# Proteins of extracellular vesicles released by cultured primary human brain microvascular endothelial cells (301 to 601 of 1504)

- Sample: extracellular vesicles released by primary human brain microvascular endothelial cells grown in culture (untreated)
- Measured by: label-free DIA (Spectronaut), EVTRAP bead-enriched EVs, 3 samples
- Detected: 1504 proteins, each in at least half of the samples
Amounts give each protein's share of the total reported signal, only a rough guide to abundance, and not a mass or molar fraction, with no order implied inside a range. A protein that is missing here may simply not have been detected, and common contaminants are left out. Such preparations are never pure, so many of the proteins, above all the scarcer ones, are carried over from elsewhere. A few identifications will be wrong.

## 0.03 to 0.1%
gene,description
ADSS2,Adenylosuccinate synthetase isozyme 2
AKR1B1,Aldo-keto reductase family 1 member B1
ARPC5,Actin-related protein 2/3 complex subunit 5
CAPN2,Calpain-2 catalytic subunit
CBR1,Carbonyl reductase [NADPH] 1
CLEC11A,C-type lectin domain family 11 member A
EHD4,EH domain-containing protein 4
HLA-C,"HLA class I histocompatibility antigen, C alpha chain"
HNRNPM,Heterogeneous nuclear ribonucleoprotein M
PPP1CA,Serine/threonine-protein phosphatase PP1-alpha catalytic subunit
PRCP,Lysosomal Pro-X carboxypeptidase
PROS1,Vitamin K-dependent protein S
PSMA4,Proteasome subunit alpha type-4
PSMD2,26S proteasome non-ATPase regulatory subunit 2
PYGB,"Glycogen phosphorylase, brain form"
RPL10A,Large ribosomal subunit protein uL1
RPS11,Small ribosomal subunit protein uS17
THBS3,Thrombospondin-3
TINAGL1,Tubulointerstitial nephritis antigen-like
TUBB1,Tubulin beta-1 chain
TUFM,"Elongation factor Tu, mitochondrial"

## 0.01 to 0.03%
gene,protein
A1BG,Alpha-1B-glycoprotein
AARS1,"Alanine--tRNA ligase, cytoplasmic"
ABCE1,ATP-binding cassette sub-family E member 1
ACAT2,"Acetyl-CoA acetyltransferase, cytosolic"
ACP1,Low molecular weight phosphotyrosine protein phosphatase
ACTBL2,Beta-actin-like protein 2
ACTR1A,Alpha-centractin
ACTR2,Actin-related protein 2
ADH5,Alcohol dehydrogenase class-3
AFM,Afamin
AHSA1,Activator of 90 kDa heat shock protein ATPase homolog 1
ALDH9A1,4-trimethylaminobutyraldehyde dehydrogenase
ANGPT2,Angiopoietin-2
ANPEP,Aminopeptidase N
ANXA6,Annexin A6
AP2B1,AP-2 complex subunit beta
APEX1,DNA repair nuclease/redox regulator APEX1
APLP2,Amyloid beta precursor like protein 2
APRT,Adenine phosphoribosyltransferase
ARCN1,Coatomer subunit delta
ASS1,Argininosuccinate synthase
ATP5F1B,"ATP synthase F(1) complex subunit beta, mitochondrial"
ATP6AP2,Renin receptor
ATP6V1A,V-type proton ATPase catalytic subunit A
ATP6V1B2,"V-type proton ATPase subunit B, brain isoform"
B4GAT1,"Beta-1,4-glucuronyltransferase 1"
BANF1,Barrier-to-autointegration factor
BASP1,Brain acid soluble protein 1
BHMT,Betaine--homocysteine S-methyltransferase 1
BLVRA,Biliverdin reductase A
C1QTNF3,Complement C1q tumor necrosis factor-related protein 3
CACNA2D1,Voltage-dependent calcium channel subunit alpha-2/delta-1
CACYBP,Calcyclin-binding protein
CAPN1,Calpain-1 catalytic subunit
CAPNS1,Calpain small subunit 1
CAPZA1,F-actin-capping protein subunit alpha-1
CAVIN2,Caveolae-associated protein 2
CD109,CD109 antigen
CDC37,Hsp90 co-chaperone Cdc37
CDC42,Cell division control protein 42 homolog
CDH5,Cadherin-5
CLTA,Clathrin light chain A
CMPK1,UMP-CMP kinase
COL11A1,Collagen alpha-1(XI) chain
COL12A1,Collagen alpha-1(XII) chain
COL15A1,Collagen alpha-1(XV) chain
COL21A1,Collagen alpha-1(XXI) chain
COL4A2,Collagen alpha-2(IV) chain
COL5A2,Collagen alpha-2(V) chain
COLEC10,Collectin-10
COPB2,Coatomer subunit beta'
COPG1,Coatomer subunit gamma-1
CORO1A,Coronin-1A
CORO1B,Coronin-1B
COTL1,Coactosin-like protein
CP,Ceruloplasmin
CRIP2,Cysteine-rich protein 2
CS,"Citrate synthase, mitochondrial"
CSE1L,Exportin-2
CSRP1,Cysteine and glycine-rich protein 1
CTPS1,CTP synthase 1
CTSA,Lysosomal protective protein
CUL5,Cullin-5
DCTN2,Dynactin subunit 2
DDB1,DNA damage-binding protein 1
DDX1,ATP-dependent RNA helicase DDX1
DDX3X,ATP-dependent RNA helicase DDX3X
DPP9,Dipeptidyl peptidase 9
DTYMK,Thymidylate kinase
DYNLL2,"Dynein light chain 2, cytoplasmic"
ECM1,Extracellular matrix protein 1
EEF1B2,Elongation factor 1-beta
EFHD2,EF-hand domain-containing protein D2
EHD1,EH domain-containing protein 1
EHD2,EH domain-containing protein 2
EIF2S1,Eukaryotic translation initiation factor 2 subunit 1
EIF4A3,Eukaryotic initiation factor 4A-III
EIF4E,Eukaryotic translation initiation factor 4E
ELAVL1,ELAV-like protein 1
EML2,Echinoderm microtubule-associated protein-like 2
ENPP2,Autotaxin
EPRS1,Bifunctional glutamate/proline--tRNA ligase
ERP29,Endoplasmic reticulum resident protein 29
ESD,S-formylglutathione hydrolase
ESYT1,Extended synaptotagmin-1
ETF1,Eukaryotic peptide chain release factor subunit 1
EXT1,Exostosin-1
EZR,Ezrin
F13A1,Coagulation factor XIII A chain
FAP,Prolyl endopeptidase FAP
FARSB,Phenylalanine--tRNA ligase beta subunit
FBN2,Fibrillin-2
FDPS,Farnesyl pyrophosphate synthase
FGL2,Fibroleukin
FKBP3,Peptidyl-prolyl cis-trans isomerase FKBP3
FKBP4,Peptidyl-prolyl cis-trans isomerase FKBP4
FLT1,Vascular endothelial growth factor receptor 1
FUBP1,Far upstream element-binding protein 1
GART,Trifunctional purine biosynthetic protein adenosine-3
GASK1B,Golgi-associated kinase 1B
GBA,
GBE1,"1,4-alpha-glucan-branching enzyme"
GGH,Gamma-glutamyl hydrolase
GIMAP4,GTPase IMAP family member 4
GLB1,Beta-galactosidase
GLG1,Golgi apparatus protein 1
GNB2,Guanine nucleotide-binding protein G(I)/G(S)/G(T) subunit beta-2
GOT2,"Aspartate aminotransferase, mitochondrial"
GPX1,Glutathione peroxidase 1
GPX3,Glutathione peroxidase 3
GSTA5,Glutathione S-transferase A5
HABP2,Factor VII-activating protease
HARS1,"Histidine--tRNA ligase, cytoplasmic"
HINT1,Adenosine 5'-monophosphoramidase HINT1
HK1,Hexokinase-1
HLA-A,"HLA class I histocompatibility antigen, A alpha chain"
HMGB1,High mobility group protein B1
HMOX1,Heme oxygenase 1
HNRNPAB,Heterogeneous nuclear ribonucleoprotein A/B
HNRNPH1,Heterogeneous nuclear ribonucleoprotein H
HNRNPL,Heterogeneous nuclear ribonucleoprotein L
HSPH1,Heat shock protein 105 kDa
IDH2,"Isocitrate dehydrogenase [NADP], mitochondrial"
IGFALS,Insulin-like growth factor-binding protein complex acid labile subunit
ILK,Scaffold protein ILK
ITGA2,Integrin alpha-2
ITGA5,Integrin alpha-5
ITGB1,Integrin beta-1
KARS1,Lysine--tRNA ligase
KHSRP,Far upstream element-binding protein 2
KRT7,"Keratin, type II cytoskeletal 7"
LAMP1,Lysosome-associated membrane glycoprotein 1
LASP1,LIM and SH3 domain protein 1
LCAT,Phosphatidylcholine-sterol acyltransferase
LCP1,Plastin-2
LGALS3,Galectin-3
LMNB1,Lamin-B1
LRRC59,Leucine-rich repeat-containing protein 59
LTA4H,Leukotriene A-4 hydrolase
LTBP1,Latent-transforming growth factor beta-binding protein 1
LTBP4,Latent-transforming growth factor beta-binding protein 4
LYPLA1,Acyl-protein thioesterase 1
LYPLA2,Acyl-protein thioesterase 2
MAN2B1,Lysosomal alpha-mannosidase
MAPK1,Mitogen-activated protein kinase 1
MAPK3,Mitogen-activated protein kinase 3
MARCKS,Myristoylated alanine-rich C-kinase substrate
MASP1,Mannan-binding lectin serine protease 1
MAT2A,S-adenosylmethionine synthase isoform type-2
MCAM,Cell surface glycoprotein MUC18
MRC2,C-type mannose receptor 2
MVP,Major vault protein
NANS,N-acetylneuraminate-9-phosphate synthase
NAP1L1,Nucleosome assembly protein 1-like 1
NAPA,Alpha-soluble NSF attachment protein
NARS1,"Asparagine--tRNA ligase, cytoplasmic"
NEO1,Neogenin
NES,Nestin
NEU1,Sialidase-1
NNMT,Nicotinamide N-methyltransferase
NONO,Non-POU domain-containing octamer-binding protein
NOTCH3,Neurogenic locus notch homolog protein 3
NQO1,NAD(P)H dehydrogenase [quinone] 1
NUDC,Nuclear migration protein nudC
NUTF2,Nuclear transport factor 2
OAF,Out at first protein homolog
OLFML3,Olfactomedin-like protein 3
P4HB,Protein disulfide-isomerase
PAFAH1B2,Platelet-activating factor acetylhydrolase IB subunit alpha2
PAICS,Bifunctional phosphoribosylaminoimidazole carboxylase/phosphoribosylaminoimidazole succinocarboxamide synthetase
PAM,Peptidyl-glycine alpha-amidating monooxygenase
PARK7,Parkinson disease protein 7
PCBP1,Poly(rC)-binding protein 1
PDCD6IP,Programmed cell death 6-interacting protein
PGLS,6-phosphogluconolactonase
PITPNB,Phosphatidylinositol transfer protein beta isoform
PLIN3,Perilipin-3
PLOD3,Multifunctional procollagen lysine hydroxylase and glycosyltransferase LH3
PLXNB2,Plexin-B2
PNP,Purine nucleoside phosphorylase
PPA1,Inorganic pyrophosphatase
PPM1F,Protein phosphatase 1F
PPP2CB,Serine/threonine-protein phosphatase 2A catalytic subunit beta isoform
PPP2R2A,Serine/threonine-protein phosphatase 2A 55 kDa regulatory subunit B alpha isoform
PRDX4,Peroxiredoxin-4
PRDX5,"Peroxiredoxin-5, mitochondrial"
PREP,Prolyl endopeptidase
PRG4,Proteoglycan 4
PRKAR1A,cAMP-dependent protein kinase type I-alpha regulatory subunit
PRKAR2A,cAMP-dependent protein kinase type II-alpha regulatory subunit
PRMT1,Protein arginine N-methyltransferase 1
PRPS1,Ribose-phosphate pyrophosphokinase 1
PSMA2,Proteasome subunit alpha type-2
PSMA3,Proteasome subunit alpha type-3
PSMA5,Proteasome subunit alpha type-5
PSMB2,Proteasome subunit beta type-2
PSMB4,Proteasome subunit beta type-4
PSMB5,Proteasome subunit beta type-5
PSMB6,Proteasome subunit beta type-6
PSMC2,26S proteasome regulatory subunit 7
PSMC4,26S proteasome regulatory subunit 6B
PSMD1,26S proteasome non-ATPase regulatory subunit 1
PSMD11,26S proteasome non-ATPase regulatory subunit 11
PSMD3,26S proteasome non-ATPase regulatory subunit 3
PSMD8,26S proteasome non-ATPase regulatory subunit 8
PTGES3,Prostaglandin E synthase 3
PYGL,"Glycogen phosphorylase, liver form"
QARS1,Glutamine--tRNA ligase
RAB5C,Ras-related protein Rab-5C
RAC2,Ras-related C3 botulinum toxin substrate 2
RARS1,"Arginine--tRNA ligase, cytoplasmic"
RCN3,Reticulocalbin-3
RELN,Reelin
RGN,Regucalcin
RNASE1,Ribonuclease pancreatic
RNH1,Ribonuclease inhibitor
RPL11,Large ribosomal subunit protein uL5
RPL18,Large ribosomal subunit protein eL18
RPL22,Large ribosomal subunit protein eL22
RPL27A,Large ribosomal subunit protein uL15
RPL5,Large ribosomal subunit protein uL18
RPL6,Large ribosomal subunit protein eL6
RPL8,Large ribosomal subunit protein uL2
RPS13,Small ribosomal subunit protein uS15
RPS14,Small ribosomal subunit protein uS11
RPS16,Small ribosomal subunit protein uS9
RPS2,Small ribosomal subunit protein uS5
RPS20,Small ribosomal subunit protein uS10
RPS27A,Ubiquitin-ribosomal protein eS31 fusion protein
RPS27L,Ribosomal protein eS27-like
RPS4X,"Small ribosomal subunit protein eS4, X isoform"
RPS5,Small ribosomal subunit protein uS7
RPS7,Small ribosomal subunit protein eS7
RPS8,Small ribosomal subunit protein eS8
RRM1,Ribonucleoside-diphosphate reductase large subunit
RUVBL1,RuvB-like 1
RUVBL2,RuvB-like 2
S100A13,Protein S100-A13
SDCBP,Syntenin-1
SEC23A,Protein transport protein Sec23A
SEPTIN11,Septin-11
SEPTIN2,Septin-2
SERPINB8,Serpin B8
SF3B3,Splicing factor 3B subunit 3
SFPQ,"Splicing factor, proline- and glutamine-rich"
SMPD1,Sphingomyelin phosphodiesterase
SNRPD3,Small nuclear ribonucleoprotein Sm D3
SNU13,NHP2-like protein 1
SORD,Sorbitol dehydrogenase
SRI,Sorcin
SRP9,Signal recognition particle 9 kDa protein
ST13,Hsc70-interacting protein
STAB1,Stabilin-1
STOM,Stomatin
SUPT16H,FACT complex subunit SPT16
TFPI,Tissue factor pathway inhibitor
TG,Thyroglobulin
TIMP1,Metalloproteinase inhibitor 1
TMEM132C,Transmembrane protein 132C
TMPO,
TNPO1,Transportin-1
TP53I3,Quinone oxidoreductase PIG3
TRIM28,Transcription intermediary factor 1-beta
TSN,Translin
TUBA4A,Tubulin alpha-4A chain
UBA2,SUMO-activating enzyme subunit 2
UBE2L3,Ubiquitin-conjugating enzyme E2 L3
UGDH,UDP-glucose 6-dehydrogenase
USP14,Ubiquitin carboxyl-terminal hydrolase 14
USP5,Ubiquitin carboxyl-terminal hydrolase 5
VAPA,Vesicle-associated membrane protein-associated protein A
VARS1,Valine--tRNA ligase
VPS26A,Vacuolar protein sorting-associated protein 26A
VPS35,Vacuolar protein sorting-associated protein 35
WARS1,"Tryptophan--tRNA ligase, cytoplasmic"
XPNPEP1,Xaa-Pro aminopeptidase 1
YARS1,"Tyrosine--tRNA ligase, cytoplasmic"
YWHAG,14-3-3 protein gamma
YWHAH,14-3-3 protein eta
ZYX,Zyxin